# Rab2b (Ras-related protein Rab-2B), Mus musculus

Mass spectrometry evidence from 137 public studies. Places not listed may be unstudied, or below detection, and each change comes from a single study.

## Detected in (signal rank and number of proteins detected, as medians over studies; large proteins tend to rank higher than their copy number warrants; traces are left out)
- thoracic aorta | #500 of 7900 (1 study)
- spinal cord macrophages | #770 of 8400 (1 study)
- pancreatic islets | #780 of 8400 (3 studies, 77 to 5100)
- hypothalamus | #780 of 6300 (3 studies, 370 to 4900)
- C2C12 myotubes | #810 of 5400 (2 studies, 640 to 980)
- adult worm (Schistosoma mansoni with Mus musculus) | #430 of 1300 (1 study)
- pancreatic epithelial cells | #1000 of 5400 (1 study)
- Th17 cells | #960 of 3100 (1 study)
- colon (Mus musculus with Citrobacter rodentium) | #1200 of 4700 (1 study)
- aortic root | #1000 of 2400 (1 study)
- Hoxb8-derived macrophages | #1600 of 5100 (2 studies, 810 to 2400)
- primary neurons | #2200 of 9200 (1 study)
- cerebral cortex | #2100 of 6700 (6 studies, 150 to 4400)
- spinal cord stem cell cultures | #2300 of 7700 (1 study)
- embryonic fibroblasts | #2600 of 8500 (4 studies, 600 to 5500)
- dorsal root ganglion | #2700 of 8800 (2 studies, 2200 to 3200)
- striatum | #2900 of 7200 (4 studies, 540 to 5400)
- brain | #2800 of 6600 (21 studies, middle half 1900 to 3600)
- B cells | #2700 of 6000 (1 study)
- cortical GFP-negative cells | #2200 of 3900 (2 studies, 1300 to 3100)
- calvarial osteoblasts | #2500 of 4800 (1 study)
- mixed forebrain culture | #2100 of 3300 (1 study)
- ovary | #2800 of 5900 (1 study)
- corpus callosum | #2700 of 5100 (2 studies, 1900 to 3500)
- cortical neurons | #2800 of 5500 (4 studies, 1900 to 3200)
- hippocampus | #2800 of 5400 (20 studies, middle half 2200 to 3300)
- microglia | #3100 of 6600 (6 studies, 600 to 6500)
- cultured hippocampal neurons | #2500 of 4400 (1 study)
- sciatic nerve | #3200 of 6700 (4 studies, 2200 to 4300)
- subcutaneous adipose tissue | #3600 of 8700 (1 study)
- retina | #2900 of 5400 (6 studies, 510 to 4600)
- liver-recruited macrophages | #2700 of 4600 (1 study)
- liver | #3500 of 7200 (5 studies, 870 to 6600)
- visceral adipose tissue | #3900 of 8700 (1 study)
- hippocampal CA pyramidal cell layer | #2600 of 3800 (1 study)
- kidney | #3500 of 6800 (3 studies, 970 to 6400)
- hippocampal neurons | #3800 of 7300 (2 studies, 3500 to 4000)
- thalamus | #4200 of 8800 (1 study)
- CD8+ T cells | #4000 of 7400 (2 studies, 3200 to 4700)
- gonadal adipose tissue | #3700 of 6400 (1 study)
- brown adipose tissue | #3600 of 6100 (3 studies, 3500 to 4100)
- cerebellum | #3800 of 6600 (3 studies, 940 to 4800)
- embryo head | #4000 of 7400 (1 study)
- podocytes | #4200 of 7400 (1 study)
- lung fibroblasts | #4200 of 7100 (1 study)
- forebrain | #4400 of 7600 (1 study)
- subcutaneous white adipose tissue | #3900 of 6100 (1 study)
- brain endothelial cells | #3800 of 5500 (1 study)
- prefrontal cortex | #3800 of 5700 (2 studies, 3500 to 4200)
- cultured microglia | #4300 of 7000 (1 study)
- splenic red pulp macrophages | #4100 of 6400 (1 study)
- lung | #4600 of 8000 (4 studies, 3900 to 6300)
- glomeruli | #5100 of 9700 (1 study)
- large intestine | #4500 of 7300 (1 study)
- fibroblasts | #4800 of 7900 (1 study)
- C2C12 cells | #4600 of 7200 (1 study)
- Neuro-2a cells | #4600 of 7200 (2 studies, 4400 to 4800)
- peritoneal macrophages | #4500 of 6800 (1 study)
- spleen | #5200 of 8700 (2 studies, 4700 to 5700)
- stomach | #5000 of 7400 (2 studies, 4800 to 5200)
- kidney glomerulus | #5900 of 8800 (1 study)

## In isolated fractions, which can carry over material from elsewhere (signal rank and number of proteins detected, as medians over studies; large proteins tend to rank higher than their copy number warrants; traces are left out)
- striatum, synaptosomes | #470 of 7800 (1 study)
- hippocampus, synaptosomes | #750 of 3000 (1 study)
- brain microvessels, microvascular fragments | #2000 of 9100 (1 study)

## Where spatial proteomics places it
- endoplasmic reticulum-golgi intermediate compartment and cis-golgi | cortical neurons

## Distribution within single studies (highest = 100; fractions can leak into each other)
- brain 100, kidney 26, liver 25
- microglia 100, cultured microglia 47, BV-2 cells 5
- brain 100, kidney 39, liver 35
- brain 100, subcutaneous white adipose tissue 43, gonadal adipose tissue 40, lung 38, down to stomach 26
- dorsal spinal cord 100, dorsal root ganglion 99, sciatic nerve 53, paw skin 34

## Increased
- primary CD4+ T cells from mice transduced with an empty vector; CD3/CD28 activation for 24 h vs non-stimulated, empty vector: 1.7x (n=4)
- primary CD4+ T cells from mice transduced with an empty vector; CD3/CD28 activation for 48 h vs non-stimulated, empty vector: 1.7x (n=4)
- mouse embryonic fibroblasts and early iPSC colonies during reprogramming with Yamanaka factors; CYLD-deficient vs wild-type, day 3 of reprogramming: 1.8x (n=3)
- mouse embryonic stem cell-derived gastruloids; 96 h vs 0 h: quantified only in 96 h (n=3)
- mouse embryonic stem cell-derived gastruloids; 120 h vs 0 h: quantified only in 120 h (n=3)
- sorted male germ cells from mouse testis; zygotene vs leptotene spermatocytes: 3.5x (n=3)
- sorted male germ cells from mouse testis; early pachytene vs zygotene spermatocytes: 2.6x (n=3)

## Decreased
- primary B cells from mouse lymph nodes, activated in culture; LPS + IL-4 stimulation vs naive: 4.4x (n=3)
- B cells purified from lymph nodes of adult C57BL/6 mice; anti-CD40 + IL-4 (40 h) vs naive: 1.5x (n=3)
- B cells purified from lymph nodes of adult C57BL/6 mice; anti-IgM (40 h) vs naive: 2.6x (n=3)
- B cells purified from lymph nodes of adult C57BL/6 mice; anti-IgM + anti-CD40 (40 h) vs naive: 3.4x (n=3)
- B cells purified from lymph nodes of adult C57BL/6 mice; anti-IgM + anti-CD40 + IL-4 (40 h) vs naive: 3.6x (n=3)
- B cells purified from lymph nodes of adult C57BL/6 mice; anti-IgM + IL-4 (40 h) vs naive: 2.7x (n=3)
- single pre-implantation mouse embryos; CPT1 inhibitor vs none, both under mTOR inhibitor for 2 days: quantified only in 2 d mTORi (n=5)
- decellularized extracellular matrix of colon from mice; DSS colitis day 10 vs healthy: 1.8x (n=5)
- sorted male germ cells from mouse testis; round spermatids vs late diplotene spermatocytes: 1.9x (n=3)

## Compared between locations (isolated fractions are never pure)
- Mus musculus; isolated brain endothelial cells vs full brain tissue: 2.3x lower (n=4)
- Mus musculus; cerebellum vs frontal cortex: 1.8x lower (n=8)
- Mus musculus; kidney vs brain: 3.9x lower (n=2)
- Mus musculus; kidney vs brain: 2.6x lower (n=2)
- Mus musculus; liver vs brain: 4.1x lower (n=2)
- Mus musculus; liver vs brain: 2.9x lower (n=2)

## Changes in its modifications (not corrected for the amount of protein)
- Y3 phosphorylation (P59279): mouse NMuMG mammary epithelial cells stably expressing the indicated construct; full-length Fgfr2 overexpression vs GFP: quantified only in Fgfr2-FL (n=4)
- Y3 phosphorylation (P59279): mouse NMuMG mammary epithelial cells stably expressing the indicated construct; Fgfr2 lacking exon 18 overexpression vs GFP: quantified only in Fgfr2-dE18 (n=4)
- Y3 phosphotyrosine (P59279): mouse NMuMG mammary epithelial cells stably expressing the indicated construct; Fgfr2 lacking exon 18 vs full-length Fgfr2: 2.1x lower (n=3)